Metabolites in adult female Schistosoma mansoni worms cultured without ascorbate

Adult Schistosoma mansoni worm pairs were recovered from infected mice and cultured for 24 hours in culture medium without ascorbate. Females were then separated from their male partners with the anaesthetic tricaine, washed and extracted for targeted HILIC LC-MS. Schistosomes need ascorbate to produce eggs in culture, so these worms are the ascorbate-deprived baseline.

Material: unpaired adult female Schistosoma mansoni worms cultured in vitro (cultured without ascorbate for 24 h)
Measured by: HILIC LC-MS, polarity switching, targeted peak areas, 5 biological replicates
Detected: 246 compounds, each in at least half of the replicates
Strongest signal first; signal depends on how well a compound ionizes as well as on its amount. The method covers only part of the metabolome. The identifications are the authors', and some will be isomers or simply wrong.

Betaine; Proline; Glycerophosphocholine; beta-Alanine or Alanine; Nicotinamide; Citric acid or Isocitric acid; myo-Inositol or Fructose; Phosphorylcholine; Glutamic acid; PC 36:4; Taurocyamine; Anthranilic acid or 4-Aminobenzoic acid; Pyruvic acid; Malic acid.
Threonine; N-Methylaspartic acid; Valine; PC 38:4; Tyrosine; Aspartic acid; PC 34:1; PC 38:5; Carnitine; ADP; Serine; Deoxycarnitine; ATP; Glutathione.
FA 18:1; S-Adenosylmethionine; Glycerophosphoethanolamine; PC 40:6; Asparagine; Sphingosine; PC 36:2; NAD+; PC 34:2; AMP: detected in 4 of 5; PC 40:5; Glycerophosphoinositol; trans-4-Hydroxyproline or cis-4-Hydroxyproline or 5-Aminolevulinic acid; PC 32:1.
PC 36:5; Uracil; Ketoleucine; Fructose 1,6-bisphosphate; PC 36:1; Glucose 6-phosphate; Galactose 1-phosphate or Fructose 6-phosphate; PC 40:4; Fumaric acid; 4-Guanidinobutyric acid or 4-Guanidinobutanoic acid; Cystine; 2-Oxoglutaric acid; Pentose 5-phosphate; Threonic acid.
dGDP; N6,N6,N6-Trimethyllysine; PC 32:0; GDP; CDP-choline; Glutamylcysteine; Citrulline; Gluconic acid; Dimethylarginine; Glu-Gln; UDP; 6-Phosphogluconic acid; trans-Aconitic acid; UMP.
Adenosine; Uridine; PE 36:1; FA 20:2; LPC 18:0; 3-Hydroxy-3-methylglutaric acid; UDP-glucose; GMP; PC 40:8; Psicose; ADP-ribose; PE 38:4; CDP-ethanolamine; Glyceric acid.
Glucosamine 6-phosphate; N-Acetylhexosamine phosphate; Lactic acid: detected in 4 of 5; UTP; Glycerol 3-phosphate; PS 40:5; Guanine; Hippuric acid; N-Acetyl-2-aminoadipic acid; Glutamyllysine; LPC 16:0; PS 40:6; Phosphodimethylethanolamine; Pyridoxal.
Phosphoenolpyruvic acid; Trigonelline; Carnosine; Sedoheptulose 7-phosphate; Dihydroxyacetone phosphate; PE 40:5; 2-Hydroxybutyric acid; SM 18:1;O2/18:1; Galacturonic acid; SM 18:1;O2/14:0; Glycerophosphoglycerol; Thr-Arg; Glutathione disulfide; PE 38:1.
6-Phosphogluconolactone; Cytidine; Urocanic acid; Cystathionine; Pantothenic acid; Pipecolic acid; Imidazoleacetic acid; GDP-mannose; Ser-Arg; Argininosuccinic acid; N-Acetylalanine; Thioproline; N-Formylmethionine; IMP.
CDP; 4-Hydroxybenzoic acid; LPC 18:1: detected in 4 of 5; Leucyl-Valine; Methylglutaric acid; Adipic acid; 2-Oxoadipic acid; PC 32:2; CMP; Serotonin; Indole: detected in 4 of 5; Taurine; N-Acetylglycine; PE 38:5.
NADH; 5'-Methylthioadenosine; PC 44:8; Guanosine: detected in 3 of 5; Ala-Leu; Tyr-Arg; Ophthalmic acid; NADP+; Deoxycholic acid or Ursodeoxycholic acid: detected in 4 of 5; 3-(2-Hydroxyphenyl)propanoic acid; Ornithine; N-Methylglutamic acid; 1-Pyrroline-5-carboxylic acid; Indole-3-acetic acid.
Suberic acid; Orotidine; UDP-galacturonic acid; Glutaric acid or Monoethyl malonate; PE 34:1; N-Acetylornithine; Coenzyme A; Hydroxyphenyllactic acid or Homovanillic acid; Glucose 1-phosphate; Deoxyribose; PE 38:3: detected in 4 of 5; Glu-Asp; Nicotinamide mononucleotide; Sphinganine.
Pimelic acid: detected in 3 of 5; PE 36:2; Glycerol cyclic phosphate; 3-Hydroxybenzoic acid; Met-Leu: detected in 4 of 5; Glu-Glu; Raffinose; N-Acetylmethionine; Deoxyuridine; Octopine; Thiamine; Fucose 1-phosphate; Pyrrole-2-carboxylic acid; Indoleacetaldehyde.
N-Acetylarginine; Phosphocreatine; Asp-Pro; NADPH; Phosphoethanolamine; 6-Hydroxynicotinic acid; Acetyl-CoA; Ureidosuccinic acid; Lumichrome; Mevalonic acid; PS 38:5; 3-Methylhistamine; Quinic acid; PE 38:6: detected in 4 of 5.
Stachyose; Ergothioneine; Agmatine; Pentose; 5-Aminopentanoic acid: detected in 3 of 5; Maleic acid: detected in 4 of 5; Aspartylglucosamine; N-Acetylleucine; PS 36:4: detected in 3 of 5; dATP; LPE 18:0; dCDP; N-Acetylasparagine: detected in 4 of 5; Cyclic ADP-ribose: detected in 4 of 5.
LPC 22:4; Riboflavin; Oxalic acid; Cysteic acid; Erythrose 4-phosphate; N-Acetylhexosamine; S-Adenosylhomocysteine; Hydroquinone; PE 40:7: detected in 4 of 5; Octopamine: detected in 4 of 5; Diphthamide; Methylguanine; Levodopa; N-Acetylcysteine.
Glucaric acid; Propionylcholine: detected in 4 of 5; dGMP; ADP-ribose phosphate: detected in 4 of 5; Indole-3-pyruvic acid: detected in 4 of 5; Methyl vanillate; LPC 17:0: detected in 4 of 5; Thiamine monophosphate: detected in 4 of 5; Adenylosuccinic acid: detected in 4 of 5; PS 38:3: detected in 3 of 5; Leucyl-Leucine: detected in 3 of 5; Acetylcholine: detected in 4 of 5; Biotin; Gly-Leu: detected in 4 of 5.
AICAR: detected in 4 of 5; 3-Dehydroshikimic acid; Ascorbic acid; Deoxyguanosine: detected in 4 of 5; Xanthosine: detected in 3 of 5; Deoxypentose phosphate: detected in 4 of 5; N,N-Dimethyllysine: detected in 4 of 5; Nicotinamide hypoxanthine dinucleotide: detected in 3 of 5.

Betaine and proline dominate, followed by glycerophosphocholine. Phosphorylcholine and a range of phosphatidylcholines also rank high, giving a mix of osmolytes and choline-based membrane lipid precursors. Taurocyamine, a guanidino compound tied to the phosphagen system of flatworms, is also prominent. Ascorbic acid is among the least abundant compounds in these deprived worms.